Title: Mus musculus Ostc, Oligosaccharyltransferase complex subunit OSTC

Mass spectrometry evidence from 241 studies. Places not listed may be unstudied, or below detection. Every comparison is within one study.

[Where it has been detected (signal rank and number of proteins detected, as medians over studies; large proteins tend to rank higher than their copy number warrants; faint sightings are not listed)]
- pancreatic islets — rank 490 of 5900 (5 studies, 430 to 1200)
- MIN6 cells — rank 640 of 8300 (1 study)
- intestinal epithelial cells — rank 620 of 7300 (1 study)
- peritoneal macrophages — rank 620 of 6800 (1 study)
- cultured microglia — rank 670 of 7000 (1 study)
- 3T3-L1 adipocytes — rank 460 of 3000 (1 study)
- stomach — rank 780 of 8000 (2 studies, 560 to 1000)
- IMG microglial cells — rank 950 of 7700 (2 studies, 490 to 1400)
- blood myeloid cells — rank 850 of 6000 (1 study)
- small intestine — rank 910 of 6900 (1 study)
- spinal cord macrophages — rank 1000 of 8400 (1 study)
- hippocampal neurons — rank 1000 of 8000 (1 study)
- gonadal white adipocytes — rank 1000 of 7600 (1 study)
- astrocytes — rank 1000 of 6800 (2 studies, 130 to 1900)
- C2C12 myotubes — rank 760 of 3800 (3 studies, 150 to 1000)
- dorsal root ganglion — rank 1200 of 8800 (2 studies, 1000 to 1300)
- γδT17 cells — rank 980 of 6100 (1 study)
- GT1-7 cells — rank 830 of 4200 (1 study)
- microglia — rank 1200 of 6300 (7 studies, 540 to 3500)
- skin — rank 1100 of 5500 (2 studies, 910 to 1300)
- pancreas — rank 1200 of 7000 (3 studies, 190 to 1500)
- J774A.1 cells — rank 1200 of 5900 (1 study)
- pancreatic cancer cells — rank 1400 of 7100 (1 study)
- tenocytes — rank 1300 of 6200 (1 study)
- small intestine epithelium — rank 1100 of 4200 (2 studies, 940 to 1300)
- cardiac outflow tract — rank 1400 of 6200 (1 study)
- primary hepatocytes — rank 1200 of 4900 (2 studies, 1100 to 1400)
- liver — rank 1300 of 5700 (40 studies, middle half 750 to 2400)
- Hoxb8-derived neutrophils — rank 1100 of 3900 (1 study)
- oocytes — rank 1200 of 4700 (2 studies, 470 to 1900)
- BV-2 cells — rank 1500 of 7100 (2 studies, 1200 to 1800)
- embryonic fibroblasts — rank 1500 of 6800 (11 studies, middle half 890 to 1900)
- intestine — rank 1600 of 7800 (2 studies, 1200 to 2100)
- Hoxb8-derived macrophages — rank 1300 of 5100 (2 studies, 670 to 2000)
- small cell lung cancer cells — rank 1400 of 5700 (1 study)
- macrophages — rank 1400 of 5500 (2 studies, 990 to 1900)
- T cells — rank 1700 of 7400 (1 study)
- ovary — rank 1700 of 7900 (1 study)
- fetal liver HSPCs — rank 1200 of 3800 (1 study)
- round spermatids — rank 1700 of 7000 (1 study)
- intestinal organoids — rank 1600 of 5300 (2 studies, 1500 to 1700)
- subcutaneous white adipose tissue — rank 1800 of 6900 (2 studies, 1500 to 2200)
- marginal zone B cells — rank 1600 of 4900 (1 study)
- splenic marginal zone B cells — rank 1600 of 4900 (1 study)
- colon — rank 1400 of 3900 (7 studies, 590 to 1800)
- RAW264.7 cells — rank 1700 of 5300 (3 studies, 1200 to 1800)
- pulmonary artery smooth muscle cells — rank 1100 of 2200 (1 study)
- hepatoma cells — rank 2200 of 8600 (1 study)
- spleen — rank 2100 of 8100 (7 studies, 900 to 4300)
- subcutaneous adipose tissue — rank 2200 of 8700 (1 study)
- splenic red pulp macrophages — rank 1900 of 6400 (1 study)
- visceral adipose tissue — rank 2200 of 8700 (1 study)
- cytotoxic T cells — rank 1900 of 6400 (4 studies, 1700 to 2100)
- skeletal muscle — rank 1700 of 4600 (5 studies, 1300 to 1900)
- primary neurons — rank 2300 of 9200 (1 study)
- Paneth cells — rank 1700 of 4600 (1 study)
- gastric epithelial cells — rank 1600 of 4400 (1 study)
- hepatocytes — rank 2000 of 6600 (3 studies, 520 to 2900)
- testis — rank 2300 of 8600 (3 studies, 2200 to 4400)
- immortalized bone marrow-derived macrophages — rank 2000 of 6300 (1 study)
- T-cell blasts — rank 1700 of 4100 (1 study)
- thoracic aorta — rank 2400 of 7900 (1 study)
- bEnd.3 cells — rank 2000 of 5600 (1 study)
- thymus — rank 2400 of 7800 (3 studies, 2200 to 2700)
- jejunum — rank 2000 of 5400 (3 studies, 1000 to 2300)
- spermatocytes — rank 2400 of 7000 (1 study)
- gastrocnemius muscle — rank 2000 of 4700 (2 studies, 1900 to 2000)
- bone marrow monocytes — rank 1800 of 4100 (1 study)
- pancreatic cancer organoids — rank 2100 of 5100 (1 study)
- epididymal white adipose tissue — rank 2400 of 6700 (2 studies)
- RAW264.7 cells (Mus musculus with Streptococcus suis) — rank 1600 of 2800 (1 study)
- bone marrow-derived macrophages — rank 2300 of 6200 (6 studies, 390 to 3700)
- brain — rank 2400 of 6700 (7 studies, 950 to 5500)
- lymph node fibroblastic reticular cells — rank 1600 of 2800 (1 study)
- CD8+ T cells — rank 2500 of 7100 (5 studies, 1800 to 4000)
- paw skin — rank 2500 of 6900 (2 studies, 2300 to 2700)
- spleen B cells — rank 2400 of 5900 (2 studies, 2000 to 2700)
- AML cells — rank 2300 of 5600 (1 study)
- ileum — rank 2400 of 6100 (1 study)
- colon epithelium (Mus musculus with Citrobacter rodentium) — rank 2500 of 6300 (1 study)
- cortical GFP-negative cells — rank 2100 of 4700 (1 study)
- heart — rank 2500 of 6300 (2 studies, 2000 to 3000)
- proximal colon — rank 2500 of 5900 (1 study)
- sciatic nerve — rank 2700 of 7000 (3 studies, 1800 to 2800)
- CLU177 cells — rank 2100 of 4100 (1 study)
- spinal cord stem cell cultures — rank 2900 of 7700 (1 study)
- forepaw — rank 2000 of 3500 (1 study)
- brain endothelial cells — rank 2900 of 7200 (1 study)
- kidney glomerulus — rank 3200 of 8800 (1 study)
- Paneth cells (Mus musculus with Salmonella enterica) — rank 2300 of 4600 (1 study)
- Th17 cells — rank 2300 of 4600 (2 studies, 1500 to 3100)
- B cells — rank 2600 of 6000 (1 study)
- B16-F10 cells — rank 3000 of 7400 (1 study)
- muscle stem cells — rank 2700 of 5900 (2 studies, 890 to 4400)
- Neuro-2a cells — rank 3000 of 7200 (2 studies)
- somites — rank 3000 of 7500 (1 study)
- embryonic stem cells — rank 2500 of 4900 (7 studies, 1400 to 4300)
- Hepa 1-6 cells — rank 3100 of 7800 (1 study)
- distal colon — rank 2800 of 6000 (1 study)
- right ventricle — rank 2500 of 4900 (1 study)
- alveolar macrophages — rank 2300 of 4000 (1 study)
- NIH-3T3 cells — rank 3000 of 6800 (3 studies, 2900 to 3900)
- anterior presomitic mesoderm — rank 3200 of 7500 (1 study)
- hippocampus — rank 3000 of 6500 (9 studies, middle half 2100 to 3800)
- mesangial cells — rank 2200 of 3500 (1 study)
- BMA3.1A7 cells — rank 2800 of 5500 (1 study)
- dentate gyrus — rank 2600 of 4700 (1 study)
- brown adipose tissue — rank 3200 of 7000 (2 studies, 2800 to 3700)
- embryo — rank 2900 of 5400 (2 studies, 2500 to 3200)
- spermatogonia — rank 3400 of 7300 (1 study)
- hypothalamus — rank 3200 of 6700 (2 studies, 2400 to 4100)
- back skin — rank 2400 of 3600 (1 study)
- left ventricle — rank 2900 of 5100 (2 studies, 2700 to 3100)
- cardiomyocytes — rank 3100 of 5800 (2 studies, 2200 to 3900)
- striatum — rank 3300 of 6100 (2 studies, 2600 to 3900)
- lung — rank 3600 of 7300 (8 studies, middle half 1400 to 4000)
- cortical cultures (Mus musculus with Human alphaherpesvirus 1) — rank 2800 of 4100 (1 study)
- posterior presomitic mesoderm — rank 3800 of 7400 (1 study)
- glomeruli — rank 4600 of 9700 (1 study)
- cortical astrocytes — rank 3800 of 6500 (1 study)
- cerebellum — rank 3800 of 6600 (3 studies, 1900 to 4900)
- immortalized macrophages — rank 3400 of 4900 (1 study)
- fibroblasts — rank 4300 of 7900 (1 study)
- CGR8 cells — rank 3800 of 6000 (1 study)
- kidney — rank 4200 of 7400 (7 studies, 1300 to 6300)
- activated B cells — rank 4500 of 7800 (2 studies, 4000 to 5000)
- N9 microglia — rank 4100 of 6300 (1 study)
- colon epithelial cells — rank 4500 of 7300 (2 studies, 3600 to 5300)
- Th2 cells — rank 4900 of 7100 (1 study)
- blood progenitor cells — rank 5600 of 8300 (1 study)

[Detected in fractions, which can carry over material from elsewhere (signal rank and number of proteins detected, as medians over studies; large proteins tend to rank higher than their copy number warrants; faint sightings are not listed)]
- B16-F10 cells, protein aggregates — rank 40 of 1400 (1 study)
- mesothelial cells, membranes — rank 500 of 6000 (1 study)
- bone marrow, membranes — rank 630 of 8500 (1 study)
- bone marrow neutrophils, neutrophil extracellular traps — rank 470 of 4600 (1 study)
- small intestinal epithelial cells, membranes — rank 590 of 6400 (1 study)
- bone marrow neutrophils, neutrophil extracellular traps (Mus musculus with SFTS virus) — rank 760 of 4200 (1 study)
- embryonic stem cells, nucleus — rank 1100 of 6700 (1 study)
- liver, cytoplasm — rank 1200 of 6600 (1 study)
- brain microvessels, microvascular fragments — rank 1600 of 9100 (1 study)
- liver, membranes — rank 1000 of 3500 (1 study)

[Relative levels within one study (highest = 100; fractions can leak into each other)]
- liver 100, kidney 21, brain 12
- cultured microglia 100, microglia 46, BV-2 cells 34
- liver 100, kidney 52, brain 31
- dorsal root ganglion 100, sciatic nerve 36, paw skin 35, dorsal spinal cord 19
- fractions of neural stem cells: whole 100, nucleus 65, cytosol 41
- fractions of 4T1 cells: 2800 g pellet 100, motile vesicles 71, blebbisomes 67, large extracellular vesicles 26, down to small extracellular vesicles 2

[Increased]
- high-fat diet vs normal chow diet — interscapular brown adipose tissue of mice — 1.3-fold (n=4)
- CD3/CD28 activation for 24 h vs non-stimulated, empty vector — primary CD4+ T cells from mice transduced with an empty vector — 1.7-fold (n=4)
- CD3/CD28 activation for 48 h vs non-stimulated, empty vector — primary CD4+ T cells from mice transduced with an empty vector — 2.2-fold (n=4)
- high-fat diet, L-NAME and chronic hypoxia vs standard chow diet — left ventricle of adult mice — 1.9-fold (n=5)
- Apc/Smad4 intestinal cancer cachexia vs wild-type littermates, females — liver of C57BL/6N-background mice — 1.7-fold (n=2)
- Apc/Smad4 intestinal cancer cachexia vs wild-type littermates, males — liver of C57BL/6N-background mice — 1.6-fold (n=2)
- bleomycin vs saline, in Vcan heterozygous mice — lung tissue of mice — 1.7-fold (n=3)
- valinomycin vs vehicle — mouse NIH-3T3 fibroblasts — quantified only in Valinomycin (n=3)
- zygotene vs leptotene spermatocytes — sorted male germ cells from mouse testis — 2.8-fold (n=3)

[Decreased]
- Myc knockout vs control — splenic follicular B cells from mice, sorted and activated in culture with anti-IgM and IL-4 for 24 h — 7-fold (n=3)
- activated vs naive — primary B cells from mouse lymph nodes — 1.9-fold (n=3)
- anti-CD40 + IL-4 (40 h) vs naive — B cells purified from lymph nodes of adult C57BL/6 mice — 2.2-fold (n=3)
- anti-IgM + IL-4 (40 h) vs naive — B cells purified from lymph nodes of adult C57BL/6 mice — 2.2-fold (n=3)
- 4 weeks vs 1 week of age — brain of C57BL/6J mice — 1.5-fold (n=9)
- liver-specific Lonp1 knockout vs wild type — liver of mice — 2.5-fold (n=3)
- hepatocyte-specific Atg7 knockout vs control — cytoplasmic fraction of livers from 3-month-old C57BL/6 mice — 1.6-fold
- high-fat diet vs normal chow diet — liver of mice — 1.6-fold (n=8)
- Tmed6 knockdown vs control — mouse MIN6 pancreatic beta-cells — 1.5-fold (n=4)
- valinomycin with oleic acid vs valinomycin alone — mouse NIH-3T3 fibroblasts — quantified only in Valinomycin (n=3)
- round spermatids vs late diplotene spermatocytes — sorted male germ cells from mouse testis — 2.1-fold (n=3)
- 14-week-old vs 4-week-old females — sciatic nerve of C57BL/6J mice — 2.2-fold (n=3)
- early diplotene vs late pachytene spermatocytes — sorted male germ cells from mouse testis — 2.8-fold (n=3)

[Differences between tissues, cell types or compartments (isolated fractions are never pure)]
- MoVes vs small EVs — extracellular vesicles from mouse 4T1 breast cancer cells — 36-fold higher (n=3)
- MoVes vs large EVs — extracellular vesicles from mouse 4T1 breast cancer cells — 2.4-fold higher (n=3)
- brain capillary fraction vs whole brain lysate — Mus musculus — 3.8-fold higher (n=4)
- GFP-positive interneurons vs GFP-negative cells, both sham — Mus musculus — 3-fold lower (n=6)
- dorsal spinal cord vs dorsal root ganglia — Mus musculus — 4.9-fold lower (n=6)
- Lgr5-high cells vs Lgr5-low cells — Mus musculus — 1.5-fold higher (n=12)
- liver vs brain — Mus musculus — 8.3-fold higher (n=2)
- liver vs brain — Mus musculus — 3.2-fold higher (n=2)
- nucleus vs cytosol — mouse neural stem cells — 1.6-fold higher (n=4)
- epithelial cell-enriched fraction vs whole jejunum tissue — Mus musculus — 1.6-fold higher (n=9)
- TIS vs parental cell lysate — Mus musculus T-cell blasts — 13-fold lower (n=3)
- exosomes vs parental cell lysate — Mus musculus T-cell blasts — 3.3-fold lower (n=3)
- TIS vs parental cell lysate — Mus musculus T-cell blasts — 5.9-fold lower (n=3)
- exosomes vs parental cell lysate — Mus musculus T-cell blasts — 1.6-fold lower (n=3)